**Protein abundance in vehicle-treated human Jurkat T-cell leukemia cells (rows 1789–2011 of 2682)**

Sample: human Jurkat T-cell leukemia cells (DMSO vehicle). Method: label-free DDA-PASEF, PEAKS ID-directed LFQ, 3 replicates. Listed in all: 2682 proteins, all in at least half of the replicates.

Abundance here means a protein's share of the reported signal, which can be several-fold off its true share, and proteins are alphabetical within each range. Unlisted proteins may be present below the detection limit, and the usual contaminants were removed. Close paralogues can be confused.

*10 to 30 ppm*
gene name	protein
ACAP1	Arf-GAP with coiled-coil, ANK repeat and PH domain-containing protein 1
ACSF3	Malonate--CoA ligase ACSF3, mitochondrial
AIMP2	Aminoacyl tRNA synthase complex-interacting multifunctional protein 2
AK3	GTP:AMP phosphotransferase AK3, mitochondrial
ANLN	Anillin
ANXA5	Annexin A5
ANXA7	Annexin A7
AP3D1	AP-3 complex subunit delta-1
ARFGAP2	ADP-ribosylation factor GTPase-activating protein 2
ARHGAP1	Rho GTPase-activating protein 1
ARHGAP25	Rho GTPase-activating protein 25
ARL3	ADP-ribosylation factor-like protein 3
ASRGL1	Isoaspartyl peptidase/L-asparaginase
ATAD3B	ATPase family AAA domain-containing protein 3B
ATP2A1	Sarcoplasmic/endoplasmic reticulum calcium ATPase 1
ATP5MK	ATP synthase F(0) complex subunit k, mitochondrial
ATP5PD	ATP synthase peripheral stalk subunit d, mitochondrial
ATP6V1H	V-type proton ATPase subunit H
BCL7A	B-cell CLL/lymphoma 7 protein family member A
BIN2	Bridging integrator 2
BLM	RecQ-like DNA helicase BLM
BLOC1S2	Biogenesis of lysosome-related organelles complex 1 subunit 2
BPNT2	Golgi-resident adenosine 3',5'-bisphosphate 3'-phosphatase
BPTF	Nucleosome-remodeling factor subunit BPTF
CBX8	Chromobox protein homolog 8
CCDC12	Coiled-coil domain-containing protein 12
CDKAL1	Threonylcarbamoyladenosine tRNA methylthiotransferase
CEP170	Centrosomal protein of 170 kDa
CETN2	Centrin-2
CGN	Cingulin
CHAF1A	Chromatin assembly factor 1 subunit A
CHD2	Chromodomain-helicase-DNA-binding protein 2
CHMP1A	Charged multivesicular body protein 1a
CHRAC1	Chromatin accessibility complex protein 1
CIAO2B	Cytosolic iron-sulfur assembly component 2B
CISD3	CDGSH iron-sulfur domain-containing protein 3, mitochondrial
CKAP2	Cytoskeleton-associated protein 2
CLIP1	CAP-Gly domain-containing linker protein 1
CMC1	COX assembly mitochondrial protein homolog
COA6	Cytochrome c oxidase assembly factor 6 homolog
COA7	Cytochrome c oxidase assembly factor 7
COX7C	Cytochrome c oxidase subunit 7C, mitochondrial
CPSF1	Cleavage and polyadenylation specificity factor subunit 1
CTNNA1	Catenin alpha-1
CUL4A	Cullin-4A
DAZAP1	DAZ-associated protein 1
DCPS	m7GpppX diphosphatase
DDX56	Probable ATP-dependent RNA helicase DDX56
DENR	Density-regulated protein
DHX29	ATP-dependent RNA helicase DHX29
DHX8	ATP-dependent RNA helicase DHX8
DIMT1	Dimethyladenosine transferase
DIS3	Exosome complex exonuclease RRP44
DLAT	Dihydrolipoyllysine-residue acetyltransferase component of pyruvate dehydrogenase complex, mitochondrial
DLGAP5	Disks large-associated protein 5
DNAJA3	DnaJ homolog subfamily A member 3, mitochondrial
DNAJB14	DnaJ homolog subfamily B member 14
ECI2	Enoyl-CoA delta isomerase 2
EIF2B3	Translation initiation factor eIF2B subunit gamma
ELOA	Elongin-A
ENPP4	Bis(5'-adenosyl)-triphosphatase ENPP4
EXOC8	Exocyst complex component 8
EXOSC7	Exosome complex component RRP42
FAHD2A	Oxaloacetate tautomerase FAHD2A, mitochondrial
FLII	Protein flightless-1 homolog
FMR1	Fragile X messenger ribonucleoprotein 1
FTH1	Ferritin heavy chain
GATAD2B	Transcriptional repressor p66-beta
GBP1	Guanylate-binding protein 1
GCLC	Glutamate--cysteine ligase catalytic subunit
GCN1	Stalled ribosome sensor GCN1
GET3	ATPase GET3
GGA1	ADP-ribosylation factor-binding protein GGA1
GIT1	ARF GTPase-activating protein GIT1
GLA	Alpha-galactosidase A
GMNN	Geminin
GNL3	Guanine nucleotide-binding protein-like 3
GNPDA1	Glucosamine-6-phosphate deaminase 1
GOPC	Golgi-associated PDZ and coiled-coil motif-containing protein
GPALPP1	GPALPP motifs-containing protein 1
GPATCH4	G patch domain-containing protein 4
GPATCH8	G patch domain-containing protein 8
GPHN	Gephyrin
GTF2E2	Transcription initiation factor IIE subunit beta
GTF2F2	General transcription factor IIF subunit 2
HAUS6	HAUS augmin-like complex subunit 6
HDAC1	Histone deacetylase 1
HDDC3	Guanosine-3',5'-bis(diphosphate) 3'-pyrophosphohydrolase MESH1
HIBCH	3-hydroxyisobutyryl-CoA hydrolase, mitochondrial
HIRIP3	HIRA-interacting protein 3
HSF1	Heat shock factor protein 1
HSPBP1	Hsp70-binding protein 1
IDH1	Isocitrate dehydrogenase [NADP] cytoplasmic
IPO4	Importin-4
ISY1	Pre-mRNA-splicing factor ISY1 homolog
IWS1	Protein IWS1 homolog
KATNB1	Katanin p80 WD40 repeat-containing subunit B1
KIF22	Kinesin-like protein KIF22
KIF4B	Chromosome-associated kinesin KIF4B
KRR1	KRR1 small subunit processome component homolog
LANCL1	Glutathione S-transferase LANCL1
LEF1	Lymphoid enhancer-binding factor 1
LIMD2	LIM domain-containing protein 2
LSM1	U6 snRNA-associated Sm-like protein LSm1
LYPLA1	Acyl-protein thioesterase 1
LYRM4	LYR motif-containing protein 4
LZTFL1	Leucine zipper transcription factor-like protein 1
MDP1	Magnesium-dependent phosphatase 1
MEAF6	Chromatin modification-related protein MEAF6
MOB3A	MOB kinase activator 3A
MRPL9	Large ribosomal subunit protein bL9m
MRPS35	Small ribosomal subunit protein mS35
MT1X	Metallothionein-1X
NAA25	N-alpha-acetyltransferase 25, NatB auxiliary subunit
NBN	Nibrin
NDUFA8	NADH dehydrogenase [ubiquinone] 1 alpha subcomplex subunit 8
NDUFB6	NADH dehydrogenase [ubiquinone] 1 beta subcomplex subunit 6
NDUFS7	NADH dehydrogenase [ubiquinone] iron-sulfur protein 7, mitochondrial
NELFE	Negative elongation factor E
NFKB1	Nuclear factor NF-kappa-B p105 subunit
NLN	Neurolysin, mitochondrial
NOMO2	BOS complex subunit NOMO2
NPEPPSL1	Puromycin-sensitive aminopeptidase-like protein
NQO2	Ribosyldihydronicotinamide dehydrogenase [quinone]
NSD2	Histone-lysine N-methyltransferase NSD2
NSMCE2	E3 SUMO-protein ligase NSE2
OGDH	2-oxoglutarate dehydrogenase complex component E1
OPA1	Dynamin-like GTPase OPA1, mitochondrial
OSBPL9	Oxysterol-binding protein-related protein 9
PACS1	Phosphofurin acidic cluster sorting protein 1
PCF11	Pre-mRNA cleavage complex 2 protein Pcf11
PDXK	Pyridoxal kinase
PGP	Glycerol-3-phosphate phosphatase
PICALM	Phosphatidylinositol-binding clathrin assembly protein
PIK3R1	Phosphatidylinositol 3-kinase regulatory subunit alpha
PLPBP	Pyridoxal phosphate homeostasis protein
POGZ	Pogo transposable element with ZNF domain
POLR2C	DNA-directed RNA polymerase II subunit RPB3
POP7	Ribonuclease P protein subunit p20
PPAN	Suppressor of SWI4 1 homolog
PPME1	Protein phosphatase methylesterase 1
PPP1R18	Phostensin
PRDX4	Peroxiredoxin-4
PRKAR2A	cAMP-dependent protein kinase type II-alpha regulatory subunit
PRKCQ	Protein kinase C theta type
PRMT3	Protein arginine N-methyltransferase 3
PTBP3	Polypyrimidine tract-binding protein 3
PTGES2	Prostaglandin E synthase 2
PUS1	Pseudouridylate synthase 1 homolog
PUS3	tRNA pseudouridine(38/39) synthase
PWP2	Periodic tryptophan protein 2 homolog
RBM15	RNA-binding protein 15
RBM33	RNA-binding protein 33
RBM4	RNA-binding protein 4
RBM5	RNA-binding protein 5
RCC1	Regulator of chromosome condensation
RFK	Riboflavin kinase
RGPD3	RanBP2-like and GRIP domain-containing protein 3
RHOG	Rho-related GTP-binding protein RhoG
RPL3L	Ribosomal protein uL3-like
RPL7L1	Ribosomal protein uL30-like
RRP8	Ribosomal RNA-processing protein 8
RRS1	Ribosome biogenesis regulatory protein homolog
SDHB	Succinate dehydrogenase [ubiquinone] iron-sulfur subunit, mitochondrial
SEC16A	Protein transport protein Sec16A
SEC24C	Protein transport protein Sec24C
SEH1L	Nucleoporin SEH1
SEMA4D	Semaphorin-4D
SIRT6	NAD-dependent protein deacylase sirtuin-6
SKA2	Spindle and kinetochore-associated protein 2
SKIC8	Superkiller complex protein 8
SMAD4	Mothers against decapentaplegic homolog 4
SMAP	Small acidic protein
SMARCA1	SWI/SNF-related matrix-associated actin-dependent regulator of chromatin subfamily A member 1
SMG6	Telomerase-binding protein EST1A
SP110	Sp110 nuclear body protein
SPAG7	Sperm-associated antigen 7
SRRT	Serrate RNA effector molecule homolog
SSNA1	Microtubule nucleation factor SSNA1
SSR3	Translocon-associated protein subunit gamma
STK3	Serine/threonine-protein kinase 3
STRN3	Striatin-3
SUDS3	Sin3 histone deacetylase corepressor complex component SDS3
SUN2	SUN domain-containing protein 2
SYNRG	Synergin gamma
TAB1	TGF-beta-activated kinase 1 and MAP3K7-binding protein 1
TASOR	Protein TASOR
TBC1D4	TBC1 domain family member 4
TBL1X	F-box-like/WD repeat-containing protein TBL1X
THUMPD1	THUMP domain-containing protein 1
TKFC	Triokinase/FMN cyclase
TMED8	Protein TMED8
TOMM70	Mitochondrial import receptor subunit TOM70
TP53BP1	TP53-binding protein 1
TPMT	Thiopurine S-methyltransferase
TRIP12	E3 ubiquitin-protein ligase TRIP12
TRIP4	Activating signal cointegrator 1
TXNL4B	Thioredoxin-like protein 4B
UBA5	Ubiquitin-like modifier-activating enzyme 5
UBE2M	NEDD8-conjugating enzyme Ubc12
UQCRC1	Cytochrome b-c1 complex subunit 1, mitochondrial
UQCRFS1	Cytochrome b-c1 complex subunit Rieske, mitochondrial
USP48	Ubiquitin carboxyl-terminal hydrolase 48
UTP4	U3 small nucleolar RNA-associated protein 4 homolog
VARS1	Valine--tRNA ligase
VAV1	Proto-oncogene vav
VPS16	Vacuolar protein sorting-associated protein 16 homolog
VPS33A	Vacuolar protein sorting-associated protein 33A
VPS35	Vacuolar protein sorting-associated protein 35
WDR33	pre-mRNA 3' end processing protein WDR33
WDR43	WD repeat-containing protein 43
WDR48	WD repeat-containing protein 48
WDR70	WD repeat-containing protein 70
XAB2	Pre-mRNA-splicing factor SYF1
XPO1	Exportin-1
YME1L1	ATP-dependent zinc metalloprotease YME1L1
ZC3H4	Zinc finger CCCH domain-containing protein 4
ZCCHC3	Zinc finger CCHC domain-containing protein 3
ZGPAT	Zinc finger CCCH-type with G patch domain-containing protein
ZMYND8	MYND-type zinc finger-containing chromatin reader ZMYND8
ZNF622	Cytoplasmic 60S subunit biogenesis factor ZNF622
ZNF638	Zinc finger protein 638
ZYX	Zyxin